## Pcmtd1 (Protein-L-isoaspartate O-methyltransferase domain-containing protein 1), Mus musculus

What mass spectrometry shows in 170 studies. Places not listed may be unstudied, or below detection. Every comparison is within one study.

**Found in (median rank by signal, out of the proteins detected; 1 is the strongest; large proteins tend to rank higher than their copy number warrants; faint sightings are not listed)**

- muscle-tendon junction | #1000 of 3400 (1 study)
- pancreatic islets | #2600 of 8400 (3 studies, 2500 to 4500)
- gonadal adipose tissue | #2300 of 6400 (1 study)
- posterior presomitic mesoderm | #2700 of 7800 (1 study)
- anterior presomitic mesoderm | #2700 of 7800 (1 study)
- tendon | #1900 of 3600 (1 study)
- hepatocytes | #2600 of 6600 (3 studies, 2000 to 3900)
- liver | #2400 of 5500 (53 studies, middle half 2100 to 2700)
- pancreas | #2900 of 7400 (2 studies, 2400 to 3500)
- glomeruli | #3400 of 9700 (1 study)
- somites | #3000 of 7800 (1 study)
- adipose tissue | #2800 of 6500 (1 study)
- cortical astrocytes | #2800 of 6500 (1 study)
- heart left ventricle | #2500 of 5100 (2 studies, 1900 to 3100)
- nucleus accumbens | #2600 of 5400 (1 study)
- cortex | #2900 of 6700 (1 study)
- midbrain | #2700 of 5100 (1 study)
- lung | #3300 of 7700 (6 studies, 2300 to 5400)
- left ventricle | #2700 of 5000 (2 studies, 2300 to 3100)
- brown adipose tissue | #3000 of 6000 (5 studies, 1600 to 4200)
- thoracic aorta | #3500 of 7900 (1 study)
- subcutaneous white adipose tissue | #3200 of 6100 (3 studies, 2700 to 4200)
- colon | #3800 of 8800 (3 studies, 1400 to 5000)
- hippocampus | #3400 of 6800 (10 studies, middle half 3200 to 4000)
- forebrain | #3600 of 7600 (1 study)
- kidney tubules | #3200 of 6100 (2 studies)
- cerebellum | #3400 of 6700 (4 studies, 3200 to 3700)
- large intestine | #3600 of 7300 (1 study)
- thalamus | #4000 of 8800 (1 study)
- right ventricle | #2900 of 4800 (2 studies, 2500 to 3400)
- kidney | #3500 of 6600 (12 studies, middle half 3100 to 3600)
- NSC-34 cells | #3400 of 6300 (1 study)
- testis | #4000 of 8600 (1 study)
- hepatoma cells | #4100 of 8600 (1 study)
- skeletal muscle | #3300 of 5600 (4 studies, 960 to 3900)
- stomach | #3900 of 7700 (2 studies, 3500 to 4300)
- subcutaneous adipose tissue | #4100 of 8700 (1 study)
- heart | #3400 of 5900 (7 studies, 2800 to 3700)
- retina | #3800 of 7300 (3 studies, 2800 to 5200)
- astrocytes | #3600 of 6200 (1 study)
- intestine | #4100 of 7800 (2 studies, 4000 to 4200)
- spinal cord stem cell cultures | #4100 of 7700 (1 study)
- visceral adipose tissue | #4400 of 8700 (1 study)
- brain | #4000 of 7400 (13 studies, middle half 3800 to 4400)
- brain endothelial cells | #3500 of 5500 (3 studies, 1700 to 4900)
- C2C12 cells | #3700 of 6100 (2 studies, 3000 to 4500)
- cultured microglia | #4100 of 7000 (1 study)
- mast cells | #4000 of 6600 (1 study)
- embryonic fibroblasts | #4100 of 6900 (3 studies, 4000 to 6100)
- gonadal white adipocytes | #4400 of 7600 (1 study)
- N9 microglia | #4000 of 6300 (1 study)
- striatum | #3900 of 5700 (3 studies, 2800 to 3900)
- bone marrow-derived macrophages | #4100 of 6400 (2 studies)
- microglia | #4100 of 6300 (3 studies, 3900 to 5800)
- primary neurons | #5000 of 9200 (1 study)
- muscle stem cells | #4300 of 6900 (1 study)
- cerebral cortex | #4300 of 6600 (3 studies, 2800 to 5500)
- sciatic nerve | #4400 of 7100 (2 studies, 4200 to 4700)
- colon epithelial cells | #4600 of 7700 (1 study)
- Th17 cells | #4100 of 6000 (1 study)
- paw skin | #4400 of 6900 (2 studies, 4200 to 4600)
- spleen | #5000 of 8600 (3 studies, 5000 to 5900)
- hypothalamus | #4600 of 7100 (2 studies, 4500 to 4700)
- prefrontal cortex | #4400 of 6400 (1 study)
- podocytes | #4900 of 7400 (1 study)
- mammary xenograft tumor (Homo sapiens with Mus musculus) | #5200 of 8100 (1 study)
- ovary | #5200 of 7900 (1 study)
- dorsal root ganglion | #5500 of 8800 (2 studies, 5000 to 6100)
- cortical neurons | #5500 of 8600 (1 study)
- kidney glomerulus | #5700 of 8800 (1 study)

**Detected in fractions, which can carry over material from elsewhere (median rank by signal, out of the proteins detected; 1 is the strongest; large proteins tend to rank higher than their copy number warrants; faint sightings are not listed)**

- brain endothelial cells, extracellular vesicles | #1100 of 4900 (1 study)
- brain microvessels, microvascular fragments | #2700 of 9100 (1 study)

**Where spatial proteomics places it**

- cytoplasm | liver

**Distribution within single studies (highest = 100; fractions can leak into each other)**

- liver 100, kidney 62, brain 55
- fractions of 4T1 cells: 2800 g pellet 100, blebbisomes 46, large extracellular vesicles 23, small extracellular vesicles 8

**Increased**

- Eif4a1 knockout vs wild type — splenic B cells from Cd23-cre mice activated for 24 h on CD40L-expressing feeder cells with IL-4 — 2.3× (n=3)
- TLR9 ligand added vs none, in wild-type B cells stimulated with anti-IgM and anti-CD40 — splenic CD23+ B cells from mice, purified and stimulated in vitro — 1.6× (n=4)
- TLR9 ligand added vs none, in Rock1 knockout B cells stimulated with anti-IgM and anti-CD40 — splenic CD23+ B cells from mice, purified and stimulated in vitro — 1.6× (n=4)
- leukemia with heterozygous mutant IL7R vs control pro/pre-B cells — sorted CD45-intermediate B220-intermediate IgM-negative pro- and pre-B cell precursors from bone marrow of mice — 1.5× (n=3)
- 4 weeks vs 1 week of age — brain of C57BL/6J mice — 1.9× (n=9)
- 50 nM rapamycin (40 h) vs DMSO in Ctu1 knockout cells — mouse EPP2 pancreatic cancer cells with doxycycline-induced Cas9 — 1.8× (n=5)
- 50 nM rapamycin (40 h) vs DMSO in Elp3 knockout cells — mouse EPP2 pancreatic cancer cells with doxycycline-induced Cas9 — 2× (n=5)
- NPLC0393 vs no NPLC0393, both with CCl4 — liver of male C57BL/6 mice — 1.5× (n=3)
- p62 S351A knock-in vs p62 wild type, both with hepatocyte Atg7 knockout — cytoplasmic fraction of livers from 3-month-old C57BL/6 mice — 1.8×
- p62 T352A knock-in vs p62 wild type, both with hepatocyte Atg7 knockout — cytoplasmic fraction of livers from 3-month-old C57BL/6 mice — 1.7×
- low arginine vs normal arginine medium, both with DMSO — mouse MBEC4 brain microvascular endothelial cells — 1.7× (n=3)
- cold (5 °C) vs thermoneutral (30 °C), 3 weeks — subcutaneous white adipose tissue of male C57BL/6J mice — 1.6× (n=5)

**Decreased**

- LPS and IL-4 (24 h) vs naive — CD19+ B cells sorted from lymph nodes of adult C57BL/6 mice — 2.6× (n=3)
- anti-CD40 + IL-4 (40 h) vs naive — B cells purified from lymph nodes of adult C57BL/6 mice — 3.2× (n=3)
- anti-IgM (40 h) vs naive — B cells purified from lymph nodes of adult C57BL/6 mice — 6.1× (n=3)
- anti-IgM + anti-CD40 (40 h) vs naive — B cells purified from lymph nodes of adult C57BL/6 mice — 5.1× (n=3)
- anti-IgM + anti-CD40 + IL-4 (40 h) vs naive — B cells purified from lymph nodes of adult C57BL/6 mice — 5.7× (n=3)
- anti-IgM + IL-4 (40 h) vs naive — B cells purified from lymph nodes of adult C57BL/6 mice — 4.7× (n=3)
- epiblast-like cells (48 h differentiation) vs naive embryonic stem cells, both wild type — epiblast-like cells differentiated for 48 h from mouse J1 embryonic stem cells vs naive mouse J1 embryonic stem cells cultured in 2i/LIF — 4.3× (n=3)
- Rbm20 P635L knock-in vs wild type — NP-40 soluble fraction of left ventricles of 14-17 week old mice — 1.4× (n=6)
- Rbm20 R636Q knock-in vs wild type — NP-40 soluble fraction of left ventricles of 14-17 week old mice — 1.6× (n=6)
- Lrrc58 siRNA A vs scramble siRNA — primary hepatocytes isolated from mouse liver, cultured — 1.3× (n=5)
- LPS (24 h) vs untreated, in wild type cells — immortalized adult-derived mouse microglial (IMG) cells — 1.7× (n=3)
- CDAHFD vs regular chow — liver of mice — 1.8× (n=6)
- CCl4 vs olive oil control — liver of male C57BL/6 mice — 1.3× (n=3)
- hepatocyte Tsc1 knockout with RagA GTP vs wild type — livers of adult female mice after 24 h fasting — 1.5× (n=4)
- liver-specific Lonp1 knockout vs wild type — liver of mice — 1.6× (n=3)
- hepatocyte-specific Atg7 knockout vs control — cytoplasmic fraction of livers from 3-month-old C57BL/6 mice — 1.9×
- cerulein-induced acute pancreatitis vs sham — pancreas of mice — 1.7× (n=6)
- Pkp2 conditional knockout vs control — right ventricle of mice — 1.5× (n=5)

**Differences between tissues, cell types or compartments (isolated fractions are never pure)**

- cerebellum vs frontal cortex — Mus musculus — 2× higher (n=8)
- kidney vs liver, ZT10 — Mus musculus nuclear extract — 2.1× lower (n=3)
- liver vs brain — Mus musculus — 1.8× higher (n=2)
- lung vs liver, ZT10 — Mus musculus nuclear extract — 2.4× lower (n=3)